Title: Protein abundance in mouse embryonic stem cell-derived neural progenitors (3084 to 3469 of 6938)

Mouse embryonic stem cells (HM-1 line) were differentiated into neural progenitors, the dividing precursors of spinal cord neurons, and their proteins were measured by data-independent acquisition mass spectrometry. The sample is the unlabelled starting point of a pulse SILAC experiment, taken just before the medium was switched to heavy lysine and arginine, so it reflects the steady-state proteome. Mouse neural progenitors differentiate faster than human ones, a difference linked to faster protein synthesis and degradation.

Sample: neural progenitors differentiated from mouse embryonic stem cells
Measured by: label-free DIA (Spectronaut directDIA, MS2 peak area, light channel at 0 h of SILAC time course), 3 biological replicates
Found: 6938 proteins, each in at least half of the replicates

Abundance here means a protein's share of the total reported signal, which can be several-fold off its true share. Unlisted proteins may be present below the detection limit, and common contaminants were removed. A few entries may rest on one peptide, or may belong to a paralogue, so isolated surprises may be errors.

Rank	Gene name	Accession	Share (ppm)	Found in
3084	Wfikkn2	Q7TQN3	40	3/3
3085	Gcdh	Q60759	40	3/3
3086	Gla	P51569	40	3/3
3087	Wdr89	Q9D0R9	40	3/3
3088	Taf9b	Q6NZA9	40	3/3
3089	Chtf18	Q8BIW9	40	3/3
3090	Pelo	Q80X73	40	3/3
3091	Exoc2	Q9D4H1	40	3/3
3092	Napg	Q9CWZ7	40	3/3
3093	Eif4enif1	Q9EST3	40	3/3
3094	Arfip1	G5E8V9	40	3/3
3095	Lrrfip1	Q3UZ39	40	3/3
3096	Pml	Q60953	40	3/3
3097	Emc7	Q9EP72	40	3/3
3098	Pnpo	Q91XF0	39	3/3
3099	Kif23	E9Q5G3	39	3/3
3100	Hexa	P29416	39	3/3
3101	Dtd1	Q9DD18	39	3/3
3102	Wasf2	Q8BH43	39	3/3
3103	Mrpl10	Q3TBW2	39	3/3
3104	Phkb	Q7TSH2	39	3/3
3105	Washc1	Q8VDD8	39	3/3
3106	Usp3	Q91W36	39	3/3
3107	Rpp40	Q8R1F9	39	3/3
3108	Orc6	Q9WUJ8	39	3/3
3109	Mtor	Q9JLN9	39	3/3
3110	Pigs	Q6PD26	39	3/3
3111	Tdrd3	Q91W18	39	3/3
3112	Jakmip3	Q5DTN8	39	3/3
3113	Ctsl	P06797	39	3/3
3114	Nelfcd	Q922L6	39	3/3
3115	Lnpep	Q8C129	39	3/3
3116	Brox	Q8K2Q7	39	3/3
3117	Cdc45	Q9Z1X9	39	3/3
3118	Armt1	A6H630	39	3/3
3119	Phf14	Q9D4H9	39	3/3
3120	Ttf2	Q5NC05	39	3/3
3121	Prxl2b	Q9DB60	39	3/3
3122	Fth1	P09528	39	3/3
3123	Cth	Q8VCN5	39	3/3
3124	Cmtm4	Q8CJ61	39	3/3
3125	Pcid2	Q8BFV2	39	3/3
3126	Med23	Q80YQ2	39	3/3
3127	LRWD1	Q8BUI3	39	3/3
3128	Aurka	P97477	39	3/3
3129	Tmod2	Q9JKK7	39	3/3
3130	Flot2	Q60634	39	3/3
3131	Smc5	Q8CG46	39	3/3
3132	Nudt9	Q8BVU5	39	3/3
3133	Fam133b	Q9CVI2	39	3/3
3134	Usp36	B1AQJ2	39	3/3
3135	Cdc20	Q9JJ66	39	3/3
3136	Pard6g	Q9JK84	39	3/3
3137	Tcf12	Q61286	39	3/3
3138	Virma	A2AIV2	39	3/3
3139	Tmem30a	Q8VEK0	39	3/3
3140	Iqgap2	Q3UQ44	39	3/3
3141	Mtmr2	Q9Z2D1	39	3/3
3142	Q9D7E4	Q9D7E4	39	3/3
3143	Eif4e2	Q8BMB3	39	3/3
3144	Swi5	Q8K3D3	39	3/3
3145	Klc1	O88447	39	3/3
3146	Kbtbd11	Q8BNW9	38	3/3
3147	Capns1	O88456	38	3/3
3148	Nenf	Q9CQ45	38	3/3
3149	Ndufaf1	Q9CWX2	38	3/3
3150	Braf	P28028	38	3/3
3151	Hbs1l	Q69ZS7	38	3/3
3152	Mrpl13	Q9D1P0	38	3/3
3153	Vps35l	Q8BWQ6	38	3/3
3154	Prkrip1	Q9CWV6	38	3/3
3155	Rbm15b	Q6PHZ5	38	3/3
3156	Nbn	Q9R207	38	3/3
3157	Rrp7a	Q9D1C9	38	3/3
3158	Tcf3	P15806	38	3/3
3159	Slc25a22	Q9D6M3	38	3/3
3160	Cdk17	Q8K0D0	38	3/3
3161	Galk2	Q68FH4	38	3/3
3162	Ralgapb	Q8BQZ4	38	3/3
3163	Ogfod3	Q9D136	38	3/3
3164	Mtx2	O88441	38	3/3
3165	Setd2	E9Q5F9	38	3/3
3166	Tmed1	Q3V009	38	3/3
3167	Dctn6	Q9WUB4	38	3/3
3168	Usp8	Q80U87	38	3/3
3169	Pak1	O88643	38	3/3
3170	Tead1	P30051	38	3/3
3171	Slc27a4	Q91VE0	38	3/3
3172	Fanci	Q8K368	38	3/3
3173	Dip2b	Q3UH60	38	3/3
3174	Tfe3	Q64092	38	3/3
3175	Rufy1	Q8BIJ7	38	3/3
3176	Pdia5	Q921X9	38	3/3
3177	Pgap1	Q3UUQ7	38	3/3
3178	Nme7	Q9QXL8	38	3/3
3179	Riox1	Q9JJF3	38	3/3
3180	Rbm45	Q8BHN5	38	3/3
3181	Exoc1	Q8R3S6	38	3/3
3182	Taf7	Q9R1C0	38	3/3
3183	Gstm1	P10649	38	3/3
3184	Tcaf1	Q8BNE1	38	3/3
3185	Gm2a	Q60648	38	3/3
3186	Rilpl1	Q9JJC6	38	3/3
3187	Slc39a6	Q8C145	38	3/3
3188	Ptp4a2	O70274	38	3/3
3189	Tollip	Q9QZ06	38	3/3
3190	Slirp	Q9D8T7	38	3/3
3191	Pef1	Q8BFY6	38	3/3
3192	Spc24	Q9D083	38	3/3
3193	Hibch	Q8QZS1	38	3/3
3194	Foxk2	Q3UCQ1	38	3/3
3195	Ajuba	Q91XC0	38	3/3
3196	Tor1aip1	Q921T2	38	3/3
3197	Actr10	Q9QZB7	38	3/3
3198	Riok2	Q9CQS5	38	3/3
3199	Znrd2	P56873	38	3/3
3200	Shoc2	O88520	38	3/3
3201	Pole4	Q9CQ36	38	3/3
3202	Mrps21	P58059	38	3/3
3203	Hectd1	Q69ZR2	38	3/3
3204	Lima1	Q9ERG0	38	3/3
3205	Ppp2r5a	Q6PD03	37	3/3
3206	Ube2v2	Q9D2M8	37	3/3
3207	Med18	Q9CZ82	37	3/3
3208	Thoc7	Q7TMY4	37	3/3
3209	Nkap	Q9D0F4	37	3/3
3210	Sde2	Q8K1J5	37	3/3
3211	Ndufa9	Q9DC69	37	3/3
3212	Creld2	Q9CYA0	37	3/3
3213	Tgs1	Q923W1	37	3/3
3214	Ppp6r1	Q7TSI3	37	3/3
3215	Nek9	Q8K1R7	37	3/3
3216	Mrps18a	Q99N85	37	3/3
3217	Cttnbp2nl	Q99LJ0	37	3/3
3218	Ndufa12	Q7TMF3	37	3/3
3219	Znf280d	Q68FE8	37	3/3
3220	Rpe	Q8VEE0	37	3/3
3221	Rcn3	Q8BH97	37	3/3
3222	Hebp1	Q9R257	37	3/3
3223	Sap30	O88574	37	3/3
3224	Iscu	Q9D7P6	37	3/3
3225	Smarcd2	Q99JR8	37	3/3
3226	Lrrc42	Q8R2U7	37	3/3
3227	Sh3glb1	Q9JK48	37	3/3
3228	Brsk2	Q69Z98	37	3/3
3229	Mzt1	Q8BUR9	37	3/3
3230	Vrk3	Q8K3G5	37	3/3
3231	Scarb2	O35114	37	3/3
3232	Ube3c	Q80U95	37	3/3
3233	Nup43	P59235	37	3/3
3234	Ten1	Q9D7K2	37	3/3
3235	Aldh6a1	Q9EQ20	37	3/3
3236	Anxa2	P07356	37	3/3
3237	Abcf3	Q8K268	37	3/3
3238	Mrps18b	Q99N84	37	3/3
3239	Nit1	Q8VDK1	37	3/3
3240	Gtf2a1	Q99PM3	37	3/3
3241	Inppl1	Q6P549	37	3/3
3242	Taok1	Q5F2E8	37	3/3
3243	Nubpl	Q9CWD8	37	3/3
3244	Ltn1	Q6A009	37	3/3
3245	Nipsnap2	O55126	37	3/3
3246	Myo5a	Q99104	37	3/3
3247	Impa2	Q91UZ5	37	3/3
3248	Cmss1	Q9CZT6	37	3/3
3249	Ethe1	Q9DCM0	37	3/3
3250	Tsc22d1	P62500	37	3/3
3251	Mea1	Q64327	37	3/3
3252	Mpp2	Q9WV34	37	3/3
3253	Alg2	Q9DBE8	37	3/3
3254	Grb7	Q03160	37	3/3
3255	Vps11	Q91W86	37	3/3
3256	Hax1	O35387	37	3/3
3257	Pald1	P70261	37	3/3
3258	Rnaseh2c	Q9CQ18	37	3/3
3259	Apmap	Q9D7N9	37	3/3
3260	Hpcal1	P62748	37	3/3
3261	Eci2	Q9WUR2	37	3/3
3262	Ptprd	Q64487	36	3/3
3263	Nkx2-8	O70584	36	3/3
3264	Ptcd2	Q8R3K3	36	3/3
3265	Rps6ka1	P18653	36	3/3
3266	Thap11	Q9JJD0	36	3/3
3267	Plxnb2	B2RXS4	36	3/3
3268	Arxes1/Arxes2	C0HK79	36	3/3
3269	Nsrp1	Q5NCR9	36	3/3
3270	Atg7	Q9D906	36	3/3
3271	Mkrn1	Q9QXP6	36	3/3
3272	Eci1	P42125	36	3/3
3273	Etfdh	Q921G7	36	3/3
3274	Ap3s1	Q9DCR2	36	3/3
3275	Stxbp1	O08599	36	3/3
3276	Heatr6	Q6P1G0	36	3/3
3277	Hexim1	Q8R409	36	3/3
3278	Uri1	Q3TLD5	36	3/3
3279	Derl1	Q99J56	36	3/3
3280	Pxdn	Q3UQ28	36	3/3
3281	Bnip3l	Q9Z2F7	36	3/3
3282	Ptgr2	Q8VDQ1	36	3/3
3283	Spag9	Q58A65	36	3/3
3284	Mrps7	Q80X85	36	3/3
3285	Ankfy1	Q810B6	36	3/3
3286	Mapk12	O08911	36	3/3
3287	Ccdc91	Q9D8L5	36	3/3
3288	Atg12	Q9CQY1	36	3/3
3289	Ptgis	O35074	36	3/3
3290	Mfsd10	Q9D2V8	36	3/3
3291	Scyl1	Q9EQC5	36	3/3
3292	Pithd1	Q8BWR2	36	3/3
3293	Tubgcp4	Q9D4F8	36	3/3
3294	Eri1	Q7TMF2	36	3/3
3295	Acot9	Q9R0X4	36	3/3
3296	Rab3gap2	Q8BMG7	36	3/3
3297	Rab5b	P61021	36	3/3
3298	Zmiz1	Q6P1E1	36	3/3
3299	Amdhd2	Q8JZV7	36	3/3
3300	Tarbp2	P97473	36	3/3
3301	Rad23a	P54726	36	3/3
3302	Dpm3	Q9D1Q4	36	3/3
3303	Gga3	Q8BMI3	36	3/3
3304	Srgap2	Q91Z67	36	3/3
3305	Tppp3	Q9CRB6	36	3/3
3306	Prtg	Q2EY15	36	3/3
3307	Ormdl3	Q9CPZ6	36	3/3
3308	Kri1	Q8VDQ9	36	3/3
3309	Wdr37	Q8CBE3	36	3/3
3310	Mphosph6	Q9D1Q1	36	3/3
3311	Tln2	Q71LX4	36	3/3
3312	Col4a1	P02463	36	3/3
3313	Supv3l1	Q80YD1	36	3/3
3314	Brd7	O88665	36	3/3
3315	Pi4ka	E9Q3L2	35	3/3
3316	Rabep1	O35551	35	3/3
3317	Naga	Q9QWR8	35	3/3
3318	Ctdspl2	Q8BG15	35	3/3
3319	Zbtb8os	Q505B7	35	3/3
3320	Dock11	A2AF47	35	3/3
3321	Med25	Q8VCB2	35	3/3
3322	Gnao1	P18872	35	3/3
3323	Tbrg1	Q3UB74	35	3/3
3324	Sco1	Q5SUC9	35	3/3
3325	Prcp	Q7TMR0	35	3/3
3326	Ube2s	Q921J4	35	3/3
3327	Sap30bp	Q02614	35	3/3
3328	Rptor	Q8K4Q0	35	3/3
3329	Tsc22d4	Q9EQN3	35	3/3
3330	Sdc1	P18828	35	3/3
3331	Scamp1	Q8K021	35	3/3
3332	Cit	P49025	35	3/3
3333	Slu7	Q8BHJ9	35	3/3
3334	Ccna2	P51943	35	3/3
3335	Ldah	Q8BVA5	35	3/3
3336	Cers2	Q924Z4	35	3/3
3337	Tmsb4x	P20065	35	3/3
3338	Glipr2	Q9CYL5	35	3/3
3339	Acadvl	P50544	35	3/3
3340	Obsl1	D3YYU8	35	3/3
3341	Tbl1x	Q9QXE7	35	3/3
3342	Gak	Q99KY4	35	3/3
3343	Acadsb	Q9DBL1	35	3/3
3344	Rprd1a	Q8VDS4	35	3/3
3345	Pnisr	A2AJT4	35	3/3
3346	Tmem230	Q8CIB6	35	3/3
3347	Uqcc2	Q9CQY6	35	3/3
3348	Gtf2h2	Q9JIB4	35	3/3
3349	E2f5	Q61502	35	3/3
3350	Wbp2	P97765	35	3/3
3351	Tgoln1	Q62313	35	3/3
3352	Pmf1	Q9CPV5	35	3/3
3353	Znf385a	Q8VD12	35	3/3
3354	Xrcc4	Q924T3	35	3/3
3355	Smg6	P61406	35	3/3
3356	Rbpms2	Q8VC52	35	3/3
3357	Patl1	Q3TC46	35	3/3
3358	Chordc1	Q9D1P4	35	3/3
3359	Ska2	Q9CR46	35	3/3
3360	Ints6	Q6PCM2	35	3/3
3361	Srpk1	O70551	35	3/3
3362	Rex1bd	Q9CYZ6	35	3/3
3363	Bag3	Q9JLV1	35	3/3
3364	Spice1	Q8C804	35	3/3
3365	Nqo1	Q64669	35	3/3
3366	Sh3glb2	Q8R3V5	35	3/3
3367	Pik3r4	Q8VD65	35	3/3
3368	Bod1	Q5SQY2	35	3/3
3369	Chd1l	Q9CXF7	35	3/3
3370	Eif1ad	Q3THJ3	35	3/3
3371	Aak1	Q3UHJ0	35	3/3
3372	Vma12	Q5SYH2	35	3/3
3373	Exosc1	Q9DAA6	35	3/3
3374	Ppt2	O35448	35	3/3
3375	Dlg3	P70175	35	3/3
3376	Fndc3a	Q8BX90	35	3/3
3377	Ptpn1	P35821	35	3/3
3378	Elp5	Q99L85	34	3/3
3379	Thg1l	Q9CY52	34	3/3
3380	Pawr	Q925B0	34	3/3
3381	Trappc13	Q3TIR1	34	3/3
3382	Polr3c	Q9D483	34	3/3
3383	Kdm5b	Q80Y84	34	3/3
3384	Sfswap	Q3USH5	34	3/3
3385	Phip	Q8VDD9	34	3/3
3386	Haus4	Q8BFT2	34	3/3
3387	Firrm	Q3TQQ9	34	3/3
3388	Nsun5	Q8K4F6	34	3/3
3389	Pofut2	Q8VHI3	34	3/3
3390	Foxk1	P42128	34	3/3
3391	Osbp	Q3B7Z2	34	3/3
3392	Selenof	Q9ERR7	34	3/3
3393	Ccdc9	Q8VC31	34	3/3
3394	Nucb2	P81117	34	3/3
3395	Mettl3	Q8C3P7	34	3/3
3396	Cdca5	Q9CPY3	34	3/3
3397	Parp2	O88554	34	3/3
3398	Nrbp1	Q99J45	34	3/3
3399	Pdcd6	P12815	34	3/3
3400	Lrrc57	Q9D1G5	34	3/3
3401	Zng1	Q8VEH6	34	3/3
3402	Phactr4	Q501J7	34	3/3
3403	Ecsit	Q9QZH6	34	3/3
3404	Osbpl1a	Q91XL9	34	3/3
3405	Qser1	A0A338P6K9	34	3/3
3406	Nom1	Q3UFM5	34	3/3
3407	Crip2	Q9DCT8	34	3/3
3408	Ppp1r2	Q9DCL8	34	3/3
3409	Magt1	Q9CQY5	34	3/3
3410	Med1	Q925J9	34	3/3
3411	Arhgap17	Q3UIA2	34	3/3
3412	Anxa11	P97384	34	3/3
3413	Lama1	P19137	34	3/3
3414	Taf9	Q8VI33	34	3/3
3415	Bag5	Q8CI32	34	3/3
3416	Pbx2	O35984	34	3/3
3417	Tfdp1	Q08639	34	3/3
3418	Acsf3	Q3URE1	34	3/3
3419	Selenot	P62342	34	3/3
3420	Fam241b	Q9D882	34	2/3
3421	Pde6d	O55057	34	3/3
3422	Maged1	Q9QYH6	34	3/3
3423	Ralgps2	Q9ERD6	34	3/3
3424	E0CYV9	E0CYV9	34	3/3
3425	Ap3s2	Q8BSZ2	34	3/3
3426	Exoc8	Q6PGF7	34	3/3
3427	Dcaf1	Q80TR8	34	3/3
3428	Fxyd6	Q9D164	34	3/3
3429	Cnot11	Q9CWN7	34	3/3
3430	Unk	Q8BL48	34	3/3
3431	Slc12a7	Q9WVL3	34	3/3
3432	Kdm4a	Q8BW72	33	3/3
3433	Bag4	Q8CI61	33	3/3
3434	Bub1b	Q9Z1S0	33	3/3
3435	Atl3	Q91YH5	33	3/3
3436	Ei24	Q61070	33	3/3
3437	Gphn	Q8BUV3	33	3/3
3438	Snx9	Q91VH2	33	3/3
3439	Ubn2	Q80WC1	33	3/3
3440	Hook3	Q8BUK6	33	3/3
3441	Chmp2b	Q8BJF9	33	3/3
3442	Plch1	Q4KWH5	33	3/3
3443	Desi1	Q9CQT7	33	3/3
3444	Prkcd	P28867	33	3/3
3445	Sdhc	Q9CZB0	33	3/3
3446	Anxa3	O35639	33	3/3
3447	Acad10	Q8K370	33	3/3
3448	Arln	Q99M08	33	3/3
3449	Gdpd1	Q9CRY7	33	3/3
3450	Ppcs	Q8VDG5	33	3/3
3451	Vps52	Q8C754	33	3/3
3452	Parg	O88622	33	3/3
3453	Mycbp2	Q7TPH6	33	3/3
3454	Rab11fip1	Q9D620	33	3/3
3455	Commd10	Q8JZY2	33	3/3
3456	Cog5	Q8C0L8	33	3/3
3457	Pgpep1	Q9ESW8	33	3/3
3458	Nuf2	Q99P69	33	3/3
3459	Nr2f2	P43135	33	3/3
3460	Prkag2	Q91WG5	33	3/3
3461	Vwa5a	Q99KC8	33	3/3
3462	Cox7b	P56393	33	3/3
3463	Nelfe	P19426	33	3/3
3464	Bcl2l1	Q64373	33	3/3
3465	Comtd1	Q8BIG7	33	3/3
3466	Tmem19	Q91W52	33	3/3
3467	Gabarapl2	P60521	33	3/3
3468	Hm13	Q9D8V0	33	3/3
3469	Hdhd2	Q3UGR5	33	3/3